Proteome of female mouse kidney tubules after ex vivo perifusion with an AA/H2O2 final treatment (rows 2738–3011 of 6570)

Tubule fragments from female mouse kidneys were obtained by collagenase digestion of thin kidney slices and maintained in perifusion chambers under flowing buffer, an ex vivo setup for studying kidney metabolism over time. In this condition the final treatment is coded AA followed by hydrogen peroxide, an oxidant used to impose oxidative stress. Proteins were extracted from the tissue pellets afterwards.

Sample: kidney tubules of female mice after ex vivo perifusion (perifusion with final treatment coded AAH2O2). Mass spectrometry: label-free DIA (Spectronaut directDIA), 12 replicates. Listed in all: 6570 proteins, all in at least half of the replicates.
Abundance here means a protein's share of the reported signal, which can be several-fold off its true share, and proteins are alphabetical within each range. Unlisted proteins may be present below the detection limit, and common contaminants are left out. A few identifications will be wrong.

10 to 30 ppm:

| gene name | accession | protein |
| --- | --- | --- |
| Abcc2 | Q8VI47 | ATP-binding cassette sub-family C member 2 |
| Abcd4 | O89016 | Lysosomal cobalamin transporter ABCD4 |
| Abhd3 | Q91ZH7 | Phospholipase ABHD3 |
| Abhd6 | Q8R2Y0 | Monoacylglycerol lipase ABHD6 |
| Acat3 | Q80X81 | acetyl-CoA C-acetyltransferase |
| Acot1 | O55137 | Acyl-coenzyme A thioesterase 1 |
| Acsl5 | Q8JZR0 | Long-chain-fatty-acid--CoA ligase 5 |
| Actl6a | Q9Z2N8 | Actin-like protein 6A |
| Actr1a | P61164 | Alpha-centractin |
| Adprh | P54923 | ADP-ribosylhydrolase ARH1 |
| Agpat5 | Q9D1E8 | 1-acyl-sn-glycerol-3-phosphate acyltransferase epsilon |
| Ahctf1 | Q8CJF7 | Protein ELYS |
| Aifm2 | Q8BUE4 | Ferroptosis suppressor protein 1 |
| Akr1b7 | P21300 | Aldo-keto reductase family 1 member B7 |
| Ambp | Q07456 | Protein AMBP |
| Ap1m2 | Q9WVP1 | AP-1 complex subunit mu-2 |
| Api5 | O35841 | Apoptosis inhibitor 5 |
| Apoc1 | P34928 | Apolipoprotein C-I |
| App | P12023 | Amyloid-beta precursor protein |
| Appl2 | Q8K3G9 | DCC-interacting protein 13-beta |
| Arfgef1 | G3X9K3 | Brefeldin A-inhibited guanine nucleotide-exchange protein 1 |
| Baiap2l2 | Q80Y61 | BAR/IMD domain-containing adapter protein 2-like 2 |
| Bcl2l1 | Q64373 | Bcl-2-like protein 1 |
| Bola3 | Q8CEI1 | BolA-like protein 3 |
| Bpnt2 | Q80V26 | Golgi-resident adenosine 3',5'-bisphosphate 3'-phosphatase |
| Brd2 | Q7JJ13 | Bromodomain-containing protein 2 |
| Brk1 | Q91VR8 | Protein BRICK1 |
| Bub3 | Q9WVA3 | Mitotic checkpoint protein BUB3 |
| Cab39l | Q9DB16 | Calcium-binding protein 39-like |
| Casp3 | P70677 | Caspase-3 |
| Ccar1 | Q8CH18 | Cell division cycle and apoptosis regulator protein 1 |
| Ccser2 | Q3UHI0 | Serine-rich coiled-coil domain-containing protein 2 |
| Cd2bp2 | Q9CWK3 | CD2 antigen cytoplasmic tail-binding protein 2 |
| Cdc23 | Q8BGZ4 | Cell division cycle protein 23 homolog |
| Cdc42bpb | Q7TT50 | Serine/threonine-protein kinase MRCK beta |
| Cdc5l | Q6A068 | Cell division cycle 5-like protein |
| Cdk5rap3 | Q99LM2 | CDK5 regulatory subunit-associated protein 3 |
| Cdkn1b | P46414 | Cyclin-dependent kinase inhibitor 1B |
| Cert1 | Q9EQG9 | Ceramide transfer protein |
| Chd4 | Q6PDQ2 | Chromodomain-helicase-DNA-binding protein 4 |
| Clasp2 | Q8BRT1 | CLIP-associating protein 2 |
| Clrn3 | Q8BHH8 | Clarin-3 |
| Cmc1 | Q9CPZ8 | COX assembly mitochondrial protein homolog |
| Cmpk2 | Q3U5Q7 | UMP-CMP kinase 2, mitochondrial |
| Cnnm2 | Q3TWN3 | Metal transporter CNNM2 |
| Cnot1 | Q6ZQ08 | CCR4-NOT transcription complex subunit 1 |
| Col18a1 | P39061 | Collagen alpha-1(XVIII) chain |
| Commd3 | Q63829 | COMM domain-containing protein 3 |
| Cops8 | Q8VBV7 | COP9 signalosome complex subunit 8 |
| Cpsf7 | Q8BTV2 | Cleavage and polyadenylation specificity factor subunit 7 |
| Cryab | P23927 | Alpha-crystallin B chain |
| Cryzl1 | Q921W4 | Quinone oxidoreductase-like protein 1 |
| Ctbp2 | P56546 | C-terminal-binding protein 2 |
| Ctnnbl1 | Q9CWL8 | Beta-catenin-like protein 1 |
| Ctss | O70370 | Cathepsin S |
| Cul4a | Q3TCH7 | Cullin-4A |
| Cwh43 | Q91YL7 | PGAP2-interacting protein |
| Cyba | Q61462 | Cytochrome b-245 light chain |
| Dcaf11 | Q91VU6 | DDB1- and CUL4-associated factor 11 |
| Ddi2 | A2ADY9 | Protein DDI1 homolog 2 |
| Dennd10 | Q9D8N2 | DENN domain-containing protein 10 |
| Dennd1a | Q8K382 | DENN domain-containing protein 1A |
| Derl1 | Q99J56 | Derlin-1 |
| Dhcr7 | O88455 | 7-dehydrocholesterol reductase |
| Dkc1 | Q9ESX5 | H/ACA ribonucleoprotein complex subunit DKC1 |
| Dmac2 | Q9D7K5 | Distal membrane-arm assembly complex protein 2 |
| Dnajb6 | O54946 | DnaJ homolog subfamily B member 6 |
| Dock1 | Q8BUR4 | Dedicator of cytokinesis protein 1 |
| Dpm1 | O70152 | Dolichol-phosphate mannosyltransferase subunit 1 |
| Dr1 | Q91WV0 | Protein Dr1 |
| Drg1 | P32233 | Developmentally-regulated GTP-binding protein 1 |
| Dync1li2 | Q6PDL0 | Cytoplasmic dynein 1 light intermediate chain 2 |
| Efl1 | Q8C0D5 | Elongation factor-like GTPase 1 |
| Eif4g3 | Q80XI3 | Eukaryotic translation initiation factor 4 gamma 3 |
| Elmo3 | Q8BYZ7 | Engulfment and cell motility protein 3 |
| Elp4 | Q9ER73 | Elongator complex protein 4 |
| Emc3 | Q99KI3 | ER membrane protein complex subunit 3 |
| Endod1 | Q8C522 | Endonuclease domain-containing 1 protein |
| Enpp1 | P06802 | Ectonucleotide pyrophosphatase/phosphodiesterase family member 1 |
| Erg28 | Q9ERY9 | Ergosterol biosynthetic protein 28 homolog |
| Esyt1 | Q3U7R1 | Extended synaptotagmin-1 |
| Eva1a | Q91WM6 | Protein eva-1 homolog A |
| Exoc1 | Q8R3S6 | Exocyst complex component 1 |
| Exoc3 | Q6KAR6 | Exocyst complex component 3 |
| Exosc9 | Q9JHI7 | Exosome complex component RRP45 |
| Fadd | Q61160 | FAS-associated death domain protein |
| Fam3c | Q91VU0 | Protein FAM3C |
| Gaa | P70699 | Lysosomal alpha-glucosidase |
| Galnt1 | O08912 | Polypeptide N-acetylgalactosaminyltransferase 1 |
| Gamt | O35969 | Guanidinoacetate N-methyltransferase |
| Gart | Q64737 | Trifunctional purine biosynthetic protein adenosine-3 |
| Gatb | Q99JT1 | Glutamyl-tRNA(Gln) amidotransferase subunit B, mitochondrial |
| Gfpt1 | P47856 | Glutamine--fructose-6-phosphate aminotransferase [isomerizing] 1 |
| Glt28d2 | Q8BML3 | UDP-N-acetylglucosamine transferase subunit ALG13 |
| Gm11992 | Q5SS90 | Uncharacterized protein C7orf57 homolog |
| Gmpr2 | Q99L27 | GMP reductase 2 |
| Gnl1 | P36916 | Guanine nucleotide-binding protein-like 1 |
| Gnpda2 | Q9CRC9 | Glucosamine-6-phosphate deaminase 2 |
| Gpt2 | Q8BGT5 | Alanine aminotransferase 2 |
| Hgh1 | Q8C3I8 | Protein HGH1 homolog |
| Hhatl | Q9D1G3 | Protein-cysteine N-palmitoyltransferase HHAT-like protein |
| Hmbs | P22907 | Porphobilinogen deaminase |
| Hmgb3 | O54879 | High mobility group protein B3 |
| Hook1 | Q8BIL5 | Protein Hook homolog 1 |
| Hsdl1 | Q8BTX9 | Inactive hydroxysteroid dehydrogenase-like protein 1 |
| Hspa14 | Q99M31 | Heat shock 70 kDa protein 14 |
| Icam2 | P35330 | Intercellular adhesion molecule 2 |
| Idi1 | P58044 | Isopentenyl-diphosphate Delta-isomerase 1 |
| Ifitm2 | Q99J93 | Interferon-induced transmembrane protein 2 |
| Impdh2 | P24547 | Inosine-5'-monophosphate dehydrogenase 2 |
| Ipo5 | Q8BKC5 | Importin-5 |
| Itprid2 | Q922B9 | Protein ITPRID2 |
| Jpt2 | Q6PGH2 | Jupiter microtubule associated homolog 2 |
| Jup | Q02257 | Junction plakoglobin |
| Lancl1 | O89112 | Glutathione S-transferase LANCL1 |
| Lcp1 | Q61233 | Plastin-2 |
| Llgl2 | Q3TJ91 | LLGL scribble cell polarity complex component 2 |
| Lrrc47 | Q505F5 | Leucine-rich repeat-containing protein 47 |
| Lrrk2 | Q5S006 | Leucine-rich repeat serine/threonine-protein kinase 2 |
| Lsm3 | P62311 | U6 snRNA-associated Sm-like protein LSm3 |
| Lsr | Q99KG5 | Lipolysis-stimulated lipoprotein receptor |
| Mapkapk2 | P49138 | MAP kinase-activated protein kinase 2 |
| Marchf5 | Q3KNM2 | E3 ubiquitin-protein ligase MARCHF5 |
| Marcks | P26645 | Myristoylated alanine-rich C-kinase substrate |
| Mfn1 | Q811U4 | Mitofusin-1 |
| Mocs1 | Q5RKZ7 | Molybdenum cofactor biosynthesis protein 1 |
| Mrpl55 | Q9CZ83 | Large ribosomal subunit protein mL55 |
| Mrps18c | Q8R2L5 | Small ribosomal subunit protein bS18m |
| Mtpn | P62774 | Myotrophin |
| Mup2 | P11589 | Major urinary protein 2 |
| Mycbp | Q9EQS3 | c-Myc-binding protein |
| Mycbp2 | Q7TPH6 | E3 ubiquitin-protein ligase MYCBP2 |
| Mydgf | Q9CPT4 | Myeloid-derived growth factor |
| Myo15b | I7HPW8 | Myosin XVB |
| Myo7a | P97479 | Unconventional myosin-VIIa |
| Naa50 | Q6PGB6 | N-alpha-acetyltransferase 50 |
| Naaa | Q9D7V9 | N-acylethanolamine-hydrolyzing acid amidase |
| Nck2 | O55033 | Cytoplasmic protein NCK2 |
| Ncoa5 | Q91W39 | Nuclear receptor coactivator 5 |
| Nek7 | Q9ES74 | Serine/threonine-protein kinase Nek7 |
| Nktr | P30415 | NK-tumor recognition protein |
| Nme6 | O88425 | Nucleoside diphosphate kinase 6 |
| Nmt1 | O70310 | Glycylpeptide N-tetradecanoyltransferase 1 |
| Nolc1 | E9Q5C9 | Nucleolar and coiled-body phosphoprotein 1 |
| Nop10 | Q9CQS2 | H/ACA ribonucleoprotein complex subunit 3 |
| Nos1ap | Q9D3A8 | Carboxyl-terminal PDZ ligand of neuronal nitric oxide synthase protein |
| Nqo2 | Q9JI75 | Ribosyldihydronicotinamide dehydrogenase [quinone] |
| Nrdc | Q8BHG1 | Nardilysin |
| Nsun2 | Q1HFZ0 | RNA cytosine C(5)-methyltransferase NSUN2 |
| Nt5c | Q9JM14 | 5'(3')-deoxyribonucleotidase, cytosolic type |
| Ntmt1 | Q8R2U4 | N-terminal Xaa-Pro-Lys N-methyltransferase 1 |
| Nudcd3 | Q8R1N4 | NudC domain-containing protein 3 |
| Nudt14 | Q9D142 | Uridine diphosphate glucose pyrophosphatase NUDT14 |
| Osbpl10 | S4R1M9 | Oxysterol-binding protein-related protein 10 |
| Osbpl3 | Q9DBS9 | Oxysterol-binding protein-related protein 3 |
| Osbpl8 | B9EJ86 | Oxysterol-binding protein-related protein 8 |
| Osbpl9 | A2A8Z1 | Oxysterol-binding protein-related protein 9 |
| P4ha1 | Q60715 | Prolyl 4-hydroxylase subunit alpha-1 |
| Pals1 | Q9JLB2 | Protein PALS1 |
| Parl | Q5XJY4 | Presenilin-associated rhomboid-like protein, mitochondrial |
| Pars2 | Q8CFI5 | Probable proline--tRNA ligase, mitochondrial |
| Patl1 | Q3TC46 | Protein PAT1 homolog 1 |
| Pdxdc1 | Q99K01 | Pyridoxal-dependent decarboxylase domain-containing protein 1 |
| Pef1 | Q8BFY6 | Peflin |
| Pelo | Q80X73 | Protein pelota homolog |
| Pex5 | O09012 | Peroxisomal targeting signal 1 receptor |
| Pex6 | Q99LC9 | Peroxisomal ATPase PEX6 |
| Phyhd1 | Q9DB26 | Phytanoyl-CoA dioxygenase domain-containing protein 1 |
| Pi4k2a | Q2TBE6 | Phosphatidylinositol 4-kinase type 2-alpha |
| Pisd | Q8BSF4 | Phosphatidylserine decarboxylase proenzyme, mitochondrial |
| Plbd2 | Q3TCN2 | Putative phospholipase B-like 2 |
| Pld3 | O35405 | 5'-3' exonuclease PLD3 |
| Plscr3 | Q9JIZ9 | Phospholipid scramblase 3 |
| Pnn | O35691 | Pinin |
| Poglut1 | Q8BYB9 | Protein O-glucosyltransferase 1 |
| Poldip3 | Q8BG81 | Polymerase delta-interacting protein 3 |
| Pop1 | Q8K205 | Processing of 1, ribonuclease P/MRP family, (S. cerevisiae) |
| Ppm1b | P36993 | Protein phosphatase 1B |
| Ppme1 | Q8BVQ5 | Protein phosphatase methylesterase 1 |
| Ppp1r1a | Q9ERT9 | Protein phosphatase 1 regulatory subunit 1A |
| Ppp3ca | P63328 | Protein phosphatase 3 catalytic subunit alpha |
| Ppp4c | P97470 | Serine/threonine-protein phosphatase 4 catalytic subunit |
| Praf2 | Q9JIG8 | PRA1 family protein 2 |
| Prcp | Q7TMR0 | Lysosomal Pro-X carboxypeptidase |
| Prpf4 | Q9DAW6 | U4/U6 small nuclear ribonucleoprotein Prp4 |
| Prrc2c | Q3TLH4 | Protein PRRC2C |
| Psmd9 | Q9CR00 | 26S proteasome non-ATPase regulatory subunit 9 |
| Psme3 | P61290 | Proteasome activator complex subunit 3 |
| Ptk2 | P34152 | Focal adhesion kinase 1 |
| Ptpmt1 | Q66GT5 | Phosphatidylglycerophosphatase and protein-tyrosine phosphatase 1 |
| Ptprk | P35822 | Receptor-type tyrosine-protein phosphatase kappa |
| Pttg1ip | Q8R143 | Pituitary tumor-transforming gene 1 protein-interacting protein |
| Pygl | Q9ET01 | Glycogen phosphorylase, liver form |
| Q9D937 | Q9D937 | Uncharacterized protein C11orf98 homolog |
| Qtrt1 | Q9JMA2 | Queuine tRNA-ribosyltransferase catalytic subunit 1 |
| Rab21 | P35282 | Ras-related protein Rab-21 |
| Rab3ip | Q68EF0 | Rab-3A-interacting protein |
| Rabgap1 | A2AWA9 | Rab GTPase-activating protein 1 |
| Rap2a | Q80ZJ1 | Ras-related protein Rap-2a |
| Rasa2 | P58069 | Ras GTPase-activating protein 2 |
| Rassf6 | Q80UQ2 | Ras association domain-containing protein 6 |
| Rbm25 | B2RY56 | RNA-binding protein 25 |
| Rbm8a | Q9CWZ3 | RNA-binding protein 8A |
| Rheb | Q921J2 | GTP-binding protein Rheb |
| Rnf181 | Q9CY62 | E3 ubiquitin-protein ligase RNF181 |
| Rnf185 | Q91YT2 | E3 ubiquitin-protein ligase RNF185 |
| Rprd1b | Q9CSU0 | Regulation of nuclear pre-mRNA domain-containing protein 1B |
| Rps6ka1 | P18653 | Ribosomal protein S6 kinase alpha-1 |
| Ruvbl1 | P60122 | RuvB-like 1 |
| Sae1 | Q9R1T2 | SUMO-activating enzyme subunit 1 |
| Safb2 | Q80YR5 | Scaffold attachment factor B2 |
| Saraf | Q8R3Q0 | Store-operated calcium entry-associated regulatory factor |
| Scyl2 | Q8CFE4 | SCY1-like protein 2 |
| Selenot | P62342 | Thioredoxin reductase-like selenoprotein T |
| Septin2 | P42208 | Septin-2 |
| Septin8 | Q8CHH9 | Septin-8 |
| Sestd1 | Q80UK0 | SEC14 domain and spectrin repeat-containing protein 1 |
| Sf3a2 | Q62203 | Splicing factor 3A subunit 2 |
| Sgpl1 | Q8R0X7 | Sphingosine-1-phosphate lyase 1 |
| Sh3gl1 | Q62419 | Endophilin-A2 |
| Shb | Q6PD21 | SH2 domain-containing adapter protein B |
| Sirpa | P97797 | Tyrosine-protein phosphatase non-receptor type substrate 1 |
| Slc15a2 | Q9ES07 | Solute carrier family 15 member 2 |
| Slc17a1 | Q61983 | Sodium-dependent phosphate transport protein 1 |
| Slc22a22 | Q8R0S9 | Solute carrier family 22 member 22 |
| Slc22a28 | B2RT89 | Predicted gene, EG434674 |
| Slc25a17 | O70579 | Peroxisomal membrane protein PMP34 |
| Slc25a30 | Q9CR58 | Kidney mitochondrial carrier protein 1 |
| Slc28a1 | E9PXX9 | Sodium/nucleoside cotransporter 1 |
| Slc44a1 | Q6X893 | Choline transporter-like protein 1 |
| Slc6a8 | Q8VBW1 | Sodium- and chloride-dependent creatine transporter 1 |
| Slco1a6 | Q99J94 | Solute carrier organic anion transporter family member 1A6 |
| Smc1a | Q9CU62 | Structural maintenance of chromosomes protein 1A |
| Smim20 | D3Z7Q2 | Small integral membrane protein 20 |
| Smim26 | Q3V460 | Gene model 561, (NCBI) |
| Snw1 | Q9CSN1 | SNW domain-containing protein 1 |
| Snx17 | Q8BVL3 | Sorting nexin-17 |
| Snx8 | Q8CFD4 | Sorting nexin-8 |
| Srp9 | P49962 | Signal recognition particle 9 kDa protein |
| Ssh3 | Q8K330 | Protein phosphatase Slingshot homolog 3 |
| Sugt1 | Q9CX34 | Protein SGT1 homolog |
| Synj2bp | Q9D6K5 | Synaptojanin-2-binding protein |
| Tars1 | Q9D0R2 | Threonine--tRNA ligase 1, cytoplasmic |
| Tbc1d13 | Q8R3D1 | TBC1 domain family member 13 |
| Tefm | Q5SSK3 | Transcription elongation factor, mitochondrial |
| Tex264 | E9Q137 | Testis-expressed protein 264 homolog |
| Them6 | Q80ZW2 | Protein THEM6 |
| Thrap3 | Q569Z6 | Thyroid hormone receptor-associated protein 3 |
| Thsd7a | Q69ZU6 | Thrombospondin type-1 domain-containing protein 7A |
| Timmdc1 | Q8BUY5 | Complex I assembly factor TIMMDC1, mitochondrial |
| Tmem201 | A2A8U2 | Transmembrane protein 201 |
| Tmem205 | Q91XE8 | Transmembrane protein 205 |
| Tmem245 | B1AZA5 | Transmembrane protein 245 |
| Trappc5 | Q9CQA1 | Trafficking protein particle complex subunit 5 |
| Trappc9 | Q3U0M1 | Trafficking protein particle complex subunit 9 |
| Triobp | Q99KW3 | TRIO and F-actin-binding protein |
| Tsn | Q62348 | Translin |
| Tsnax | Q9QZE7 | Translin-associated protein X |
| Ttc7a | Q8BGB2 | Tetratricopeptide repeat protein 7A |
| Uaca | Q8CGB3 | Uveal autoantigen with coiled-coil domains and ankyrin repeats |
| Ubl4a | P21126 | Ubiquitin-like protein 4A |
| Ubqln1 | Q8R317 | Ubiquilin-1 |
| Ubr4 | A2AN08 | E3 ubiquitin-protein ligase UBR4 |
| Ufsp2 | Q99K23 | Ufm1-specific protease 2 |
| Usp10 | P52479 | Ubiquitin carboxyl-terminal hydrolase 10 |
| Usp24 | B1AY13 | Ubiquitin carboxyl-terminal hydrolase 24 |
| Vamp2 | P63044 | Vesicle-associated membrane protein 2 |
| Vasp | P70460 | Vasodilator-stimulated phosphoprotein |
| Vill | Q91YD6 | Villin-like protein |
| Vps26a | P40336 | Vacuolar protein sorting-associated protein 26A |
| Wars1 | P32921 | Tryptophan--tRNA ligase, cytoplasmic |
| Wdfy3 | Q6VNB8 | WD repeat and FYVE domain-containing protein 3 |
| Yipf4 | Q8C407 | Protein YIPF4 |
| Zfr | O88532 | Zinc finger RNA-binding protein |